Mus musculus Protein phosphatase 1 regulatory subunit 14B (Ppp1r14b) [Q62084]

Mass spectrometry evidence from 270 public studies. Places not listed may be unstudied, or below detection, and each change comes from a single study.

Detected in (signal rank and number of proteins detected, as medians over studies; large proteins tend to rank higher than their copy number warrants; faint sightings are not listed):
• small cell lung cancer cells — #770 of 5700 (1 study)
• BMA3.1A7 cells — #820 of 5500 (1 study)
• pancreatic cancer cells — #960 of 7100 (1 study)
• embryonic cerebral cortex — #940 of 6200 (2 studies, 790 to 1100)
• Pfa1 cells — #870 of 4100 (1 study)
• RAW264.7 cells — #990 of 5300 (3 studies, 860 to 2300)
• Hoxb8 progenitor cells — #1000 of 4800 (1 study)
• iKras PDAC cells — #1100 of 5100 (1 study)
• T cells — #1100 of 4500 (2 studies, 880 to 1300)
• primary myoblasts — #1200 of 5000 (2 studies, 910 to 1400)
• Hoxb8-derived macrophages — #1100 of 4300 (1 study)
• immortalized bone marrow-derived macrophages — #1100 of 4400 (5 studies, 510 to 1700)
• muscle stem cells — #1300 of 5900 (2 studies, 510 to 2000)
• mammary tumor cells — #890 of 2700 (1 study)
• C2C12 myoblasts — #730 of 1700 (1 study)
• NIH-3T3 cells — #1200 of 4900 (7 studies, 530 to 3600)
• RAW264.7 cells (Mus musculus with Streptococcus suis) — #950 of 2800 (1 study)
• calvarial osteoblasts — #1300 of 4800 (1 study)
• CD8+ T cells — #1500 of 6800 (9 studies, middle half 1500 to 2800)
• neocortex — #1300 of 5100 (1 study)
• thymus — #1600 of 7800 (3 studies, 1600 to 3100)
• Renca cells — #570 of 920 (1 study)
• cortical neurons (Mus musculus with West Nile virus) — #1300 of 4800 (1 study)
• CGR8 cells — #1500 of 6000 (1 study)
• NCU10K cells — #1200 of 3600 (1 study)
• cardiac endothelial cells — #940 of 2100 (1 study)
• cortical neurons — #1600 of 6000 (5 studies, 500 to 5500)
• neuroblastoma tumor — #1900 of 8200 (2 studies, 1200 to 2500)
• lung tumor — #1400 of 4400 (1 study)
• 3T3-L1 adipocytes — #1100 of 3000 (1 study)
• pluripotent stem cells — #1700 of 7000 (1 study)
• cultured microglia — #1700 of 7000 (1 study)
• LSK hematopoietic stem and progenitor cells — #830 of 1500 (1 study)
• BV-2 cells — #1700 of 6100 (4 studies, 630 to 3400)
• J774A.1 cells — #1700 of 5900 (1 study)
• Hepa 1-6 cells — #1700 of 6100 (2 studies, 760 to 2600)
• embryonic fibroblasts — #1700 of 5500 (21 studies, middle half 1200 to 2000)
• spinal cord stem cell cultures — #1600 of 4900 (1 study)
• skeletal muscle — #1900 of 6500 (3 studies, 1600 to 3500)
• Pfa1 embryonic fibroblasts — #1000 of 1900 (1 study)
• neural stem cells — #1500 of 4000 (3 studies, 1000 to 1700)
• bone marrow-derived macrophages — #1700 of 5100 (7 studies, 110 to 3100)
• CT26 cells — #1100 of 2100 (1 study)
• tibialis anterior muscle — #1000 of 1900 (1 study)
• neural progenitor cells — #1700 of 4600 (2 studies, 910 to 2400)
• RIL-175 cells — #1100 of 1900 (1 study)
• lens — #1400 of 3200 (1 study)
• preCFU-E bone marrow progenitors — #1700 of 4400 (1 study)
• pericytes — #1800 of 5000 (1 study)
• skin fibroblasts — #1900 of 5400 (1 study)
• CLU177 cells — #1700 of 4100 (1 study)
• blood progenitor cells — #2400 of 8300 (1 study)
• C2C12 myotubes — #1600 of 3800 (3 studies, 240 to 3200)
• muscle satellite cells — #1400 of 2700 (1 study)
• tail tendon — #1300 of 2300 (1 study)
• MPC3 cells — #1400 of 2500 (1 study)
• pre-B cells — #1500 of 3000 (2 studies, 890 to 2100)
• osteoclasts — #1600 of 3400 (1 study)
• immortalized macrophages — #1200 of 1900 (1 study)
• peritoneal macrophages — #2300 of 6800 (1 study)
• cortical cultures — #1400 of 2700 (2 studies, 120 to 2800)
• cortical cultures (Mus musculus with Human alphaherpesvirus 1) — #1800 of 4100 (1 study)
• cardiac outflow tract — #2300 of 6200 (1 study)
• ovary — #2600 of 7900 (1 study)
• spleen T cells — #1700 of 3300 (1 study)
• MutuDC cells — #2300 of 6400 (1 study)
• Ba/F3 cells — #2000 of 4900 (3 studies, 760 to 2700)
• spinal cord neural stem cells — #2100 of 5400 (1 study)
• microglia — #2300 of 6000 (5 studies, 1800 to 3200)
• granulosa cells — #1700 of 3200 (1 study)
• gastrocnemius muscle — #1800 of 3500 (2 studies, 880 to 2700)
• bEnd.3 cells — #2200 of 5300 (2 studies, 1900 to 2600)
• embryonic stem cells — #2200 of 4900 (20 studies, middle half 1700 to 2600)
• cerebellum — #2300 of 5500 (3 studies, 730 to 2900)
• olfactory bulb — #2300 of 5200 (2 studies, 2200 to 2400)
• GT1-7 cells — #1900 of 3700 (1 study)
• preMegE bone marrow progenitors — #2100 of 4200 (1 study)
• AML12 cells — #2000 of 4100 (3 studies, 990 to 2300)
• cytotoxic T cells — #2600 of 6600 (5 studies, 1500 to 3000)
• activated T cells — #1600 of 2300 (1 study)
• mast cells — #2700 of 6600 (1 study)
• rectus femoris muscle — #1700 of 2700 (1 study)
• CD4+ T cells — #2500 of 5900 (4 studies, 1000 to 4900)
• activated B cells — #3000 of 7800 (2 studies, 2800 to 3200)
• fibroblasts — #2700 of 6400 (2 studies, 1400 to 3900)
• glomerulus — #2700 of 6300 (1 study)
• mIMCD-3 cells — #2300 of 4700 (1 study)
• epididymal white adipose tissue — #2800 of 6700 (2 studies, 2200 to 3400)
• blastocyst — #2200 of 4200 (1 study)
• bone marrow pro/pre-B cells — #2200 of 4200 (1 study)
• anterior presomitic mesoderm — #3000 of 7500 (1 study)
• gastruloids — #2500 of 5000 (1 study)
• γδT17 cells — #2800 of 6100 (1 study)
• back skin — #2200 of 3600 (1 study)
• pancreatic epithelial cells — #2700 of 5400 (1 study)
• LM3 cells — #2800 of 5800 (1 study)
• kidney medullary cells — #2400 of 4200 (1 study)
• somites — #3200 of 7500 (1 study)
• Neuro-2a cells — #2200 of 3500 (1 study)
• head — #2800 of 5800 (1 study)
• cortico-hippocampal neurons — #2300 of 3800 (1 study)
• retinal progenitor cells — #2600 of 4700 (1 study)
• round spermatids — #3000 of 6100 (2 studies, 2000 to 4000)
• cancer-associated fibroblasts — #2900 of 5500 (1 study)
• colon — #3600 of 8200 (4 studies, 1200 to 4700)
• hematopoietic progenitor cells — #3200 of 6600 (1 study)
• posterior presomitic mesoderm — #3400 of 7400 (1 study)
• reprogrammed hepatocytes — #2500 of 3800 (1 study)
• KPK cells — #2500 of 3700 (1 study)
• testis — #3800 of 8400 (3 studies, 1400 to 4000)
• spermatocytes — #3500 of 7000 (1 study)
• fetal liver HSPCs — #2600 of 3800 (1 study)
• Th17 cells — #2800 of 4600 (2 studies, 1500 to 4200)
• alveolar macrophages — #2700 of 4000 (1 study)
• AML cells — #3200 of 5600 (1 study)
• spermatogonia — #3600 of 7300 (1 study)
• macrophages — #3200 of 5500 (2 studies, 2700 to 3700)
• retina — #3300 of 5800 (1 study)
• natural killer cells — #3100 of 4600 (1 study)
• soleus muscle — #3100 of 4700 (2 studies, 2800 to 3400)
• hippocampus — #3700 of 6700 (4 studies, 2500 to 5200)
• intestinal organoids — #3100 of 4600 (3 studies, 1800 to 4100)
• spleen — #4200 of 8200 (6 studies, 1100 to 5900)
• heart — #3200 of 4700 (5 studies, 1800 to 3600)
• lung — #4000 of 7100 (6 studies, 1000 to 6000)
• left ventricle — #3300 of 4900 (1 study)
• right ventricle — #3400 of 5100 (1 study)
• left atrium — #3600 of 5500 (1 study)
• embryo head — #4200 of 7400 (1 study)
• intestine — #4400 of 7800 (2 studies, 3600 to 5100)
• spleen B cells — #3600 of 5300 (1 study)
• hepatoma cells — #4700 of 8600 (1 study)
• lung fibroblasts — #4300 of 7100 (1 study)
• gonadal white adipocytes — #4500 of 7600 (1 study)
• cortex — #4300 of 6700 (1 study)
• stomach — #4700 of 8000 (2 studies, 3800 to 5600)
• lymph node T cells — #4400 of 7000 (1 study)
• hippocampal neurons — #5100 of 8000 (1 study)
• B cells — #4800 of 7000 (2 studies, 4400 to 5200)
• ML-1 cells — #4900 of 7000 (1 study)
• visceral adipose tissue — #5600 of 8700 (1 study)

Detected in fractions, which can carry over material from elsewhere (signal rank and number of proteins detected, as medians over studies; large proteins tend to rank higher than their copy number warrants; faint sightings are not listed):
• stem cells, chromatin — #360 of 4300 (1 study)
• iKras PDAC cells, OOPS organic phase — #380 of 2600 (1 study)
• cortical neuron neurites, neurites — #1000 of 4500 (1 study)
• bone marrow, cytoplasm — #2000 of 7300 (1 study)

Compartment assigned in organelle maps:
• cytosol — E14TG2a cells
• cytoplasm — liver

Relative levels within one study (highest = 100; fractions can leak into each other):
• fractions of neural stem cells: cytosol 100, whole 50, nucleus 7

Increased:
• LPS + IL-4 stimulation vs naive — primary B cells from mouse lymph nodes, activated in culture — 10× (n=3)
• activated vs naive — primary B cells from mouse lymph nodes — 3× (n=3)
• LPS and IL-4 (24 h) vs naive — CD19+ B cells sorted from lymph nodes of adult C57BL/6 mice — 3.9× (n=3)
• anti-CD40 + IL-4 (40 h) vs naive — B cells purified from lymph nodes of adult C57BL/6 mice — 3.1× (n=3)
• anti-IgM (40 h) vs naive — B cells purified from lymph nodes of adult C57BL/6 mice — 2× (n=3)
• anti-IgM + anti-CD40 (40 h) vs naive — B cells purified from lymph nodes of adult C57BL/6 mice — 2.7× (n=3)
• anti-IgM + anti-CD40 + IL-4 (40 h) vs naive — B cells purified from lymph nodes of adult C57BL/6 mice — 3.7× (n=3)
• anti-IgM + IL-4 (40 h) vs naive — B cells purified from lymph nodes of adult C57BL/6 mice — 3.7× (n=3)
• blastocyst vs full-grown oocyte — blastocysts from C57BL/6J female x PWK/PhJ male mice, cultured in vitro from 8-cell embryos vs full-grown oocytes of C57BL/6J female mice — quantified only in Blastocyst (n=2)
• lysolecithin lesion at 7 dpi vs no injection — corpus callosum of mice — 2.6× (n=4)
• lysolecithin lesion at 14 dpi vs no injection — corpus callosum of mice — 2× (n=5)
• 48 h of epiblast-like cell induction vs untreated — mouse embryonic stem cells (E14TG2a) differentiated towards epiblast-like cells — 1.7× (n=4)
• epiblast-like stem cells (72 h) vs 2iL ground state — mouse E14Tg2a embryonic stem cells — 1.5× (n=3)
• 120 h vs 0 h — mouse embryonic stem cell-derived gastruloids — 1.9× (n=3)
• heterozygous Chchd10 mutant knock-in vs wild type — heart tissue of mice — 1.5× (n=4)
• LPS (6 h) vs untreated — immortalized mouse macrophages (wild type) — 9.1× (n=3)
• LPS (6 h) vs untreated, in MARCKS knockout cells — immortalized mouse macrophages with CRISPR MARCKS knockout — 4× (n=3)
• LPS (24 h) vs untreated, in MARCKS knockout cells — immortalized mouse macrophages with CRISPR MARCKS knockout — 2.3× (n=3)
• CCl4 vs olive oil control — liver of male C57BL/6 mice — 2× (n=3)
• hepatocyte Tsc1 knockout with RagA GTP vs wild type — livers of adult female mice after 24 h fasting — 1.5× (n=4)
• advanced NASH (fibrotic) vs normal — liver of mice — 2.6× (n=8)
• C26 tumour-bearing cachexia vs PBS control, both vehicle-treated — liver of adult male CD2F1 mice — 2.1× (n=4)
• IL-4 vs untreated — cultured primary mouse mast cells — 2.4× (n=4)
• IgE and IL-4 vs untreated — cultured primary mouse mast cells — 2.3× (n=4)
• IL-4 and IL-33 vs untreated — cultured primary mouse mast cells — 2.2× (n=4)
• IgE, IL-4 and IL-33 vs untreated — cultured primary mouse mast cells — 1.8× (n=4)
• low arginine vs normal arginine medium, both with GCN2iB — mouse MBEC4 brain microvascular endothelial cells — 1.5× (n=3)
• 24 h activation with anti-CD3/CD28 vs resting, young mice — naive CD4+ T cells purified from spleens of mice — 2.8× (n=3)
• valinomycin vs vehicle — mouse NIH-3T3 fibroblasts — 1.8× (n=3)
• spared nerve injury vs sham surgery, 14 days after — sciatic nerve of 4-week-old male mice — 1.6× (n=6)

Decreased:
• low-quality vs standard-quality feeder layer, medium at 16 h — conditioned medium of lethally irradiated mouse 3T3-J2 fibroblast feeder cells — 2.7× (n=3)
• Eif4a1 knockout vs wild type — splenic B cells from Cd23-cre mice activated for 24 h on CD40L-expressing feeder cells with IL-4 — 2.3× (n=3)
• Myc knockout vs control — splenic follicular B cells from mice, sorted and activated in culture with anti-IgM and IL-4 for 24 h — 1.7× (n=3)
• MYCi361 vs untreated, both activated — primary B cells from mouse lymph nodes — 1.9× (n=3)
• 4 weeks vs 1 week of age — brain of C57BL/6J mice — 3.5× (n=9)
• FOXK1 overexpression vs empty vector, non-stimulated — primary CD4+ T cells from mice transduced with a Foxk1 vector vs primary CD4+ T cells from mice transduced with an empty vector — 1.7× (n=4)
• CD3/CD28 activation for 24 h vs non-stimulated, empty vector — primary CD4+ T cells from mice transduced with an empty vector — 2.4× (n=4)
• CD3/CD28 activation for 48 h vs non-stimulated, empty vector — primary CD4+ T cells from mice transduced with an empty vector — 2.4× (n=4)
• Beng50 vs untreated, wild-type cells — cultured mouse cells with wild-type ZNG1 — 1.6× (n=4)
• ZNG1 mutant vs wild type, both with Beng50 — cultured mouse cells with mutant ZNG1 vs cultured mouse cells with wild-type ZNG1 — 1.8× (n=4)
• CYLD-deficient vs wild-type, day 3 of reprogramming — mouse embryonic fibroblasts and early iPSC colonies during reprogramming with Yamanaka factors — 2.8× (n=3)
• CYLD-deficient vs wild-type, day 4 of reprogramming — mouse embryonic fibroblasts and early iPSC colonies during reprogramming with Yamanaka factors — 2.6× (n=3)
• differentiated enterocyte-like state (Wnt inhibition with IWP-2) vs crypt-like state (Wnt stimulation with CHIR99021) — mini-gut organoids grown from mouse Lgr5+ intestinal stem cells in Matrigel — 1.8× (n=3)
• differentiated (Wnt inhibition, IWP-2) vs crypt-like (Wnt stimulation, CHIR99021) — mini-gut organoids grown in Matrigel from mouse Lgr5+ intestinal stem cells — 1.9× (n=3)
• 4 weeks vs 1 week of age — kidney of C57BL/6J mice — 2.8× (n=10)
• postnatal day 30 vs postnatal day 1, wild type — whole lenses of postnatal day 30 C57BL/6J mice vs whole lenses of postnatal day 1 C57BL/6J mice — 1.5× (n=3)
• NPLC0393 vs no NPLC0393, both with CCl4 — liver of male C57BL/6 mice — 1.7× (n=3)
• cisplatin-treated alveolar lesions vs vehicle-treated central lesions — microdissected small cell lung cancer tumor areas from formalin-fixed lungs of RPF genetically engineered mice — 3.1× (n=3)
• APP NL-G-F knock-in vs wild type, 12 months old — CD11b-positive microglia isolated from cerebrum of mice — 2.3× (n=3)
• 24 h 2D culture of primary hepatocytes vs whole liver — primary hepatocytes isolated from liver of adult male C57BL/6NTac mice and 2D-cultured vs liver of adult male C57BL/6NTac mice — 6.3× (n=8)
• DMXAA (4 h) vs DMSO — serum-free conditioned medium of mouse RAW264.7 macrophage cells — 1.8× (n=3)
• zygotene vs leptotene spermatocytes — sorted male germ cells from mouse testis — 1.9× (n=3)

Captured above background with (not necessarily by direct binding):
• TMEM192-3xHA anti-HA LysoIP vs untagged background, cells without human APOE — anti-HA lysosome immunoprecipitates from mouse Neuro-2a neuroblastoma cells — 6000× (n=3)
• TMEM192-3xHA anti-HA LysoIP vs untagged background, cells expressing human APOE3 — anti-HA lysosome immunoprecipitates from mouse Neuro-2a neuroblastoma cells — 11000× (n=3)
• TMEM192-3xHA anti-HA LysoIP vs untagged background, cells expressing human APOE4 — anti-HA lysosome immunoprecipitates from mouse Neuro-2a neuroblastoma cells — 370× (n=3)

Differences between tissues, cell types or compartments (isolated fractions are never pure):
• GFP-positive interneurons vs GFP-negative cells, both from sham mice — Mus musculus — 7× higher (n=6)
• GFP-positive interneurons vs GFP-negative cells, both sham — Mus musculus — 3.4× higher (n=6)
• Lgr5-high cells vs Lgr5-low cells — Mus musculus — 1.5× higher (n=12)
• nucleus vs whole cell input — mouse neural stem cells — 7.2× lower (n=4)
• nucleus vs cytosol — mouse neural stem cells — 15× lower (n=4)
• pDC vs cDC2 — Mus musculus — 4.7× higher (n=4)
• thymus vs spleen — Mus musculus — quantified only in thymus (n=3)

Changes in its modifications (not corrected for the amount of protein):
• S32 phosphorylation (Q62084): etoposide (0.5 µM, 4 h) vs untreated — mouse embryonic stem cells grown in SILAC medium — 7.2× lower (n=2)
• Y29 phosphotyrosine (Q62084): Fgfr2 lacking exon 18 vs full-length Fgfr2 — mouse NMuMG mammary epithelial cells stably expressing the indicated construct — 2.1× higher (n=3)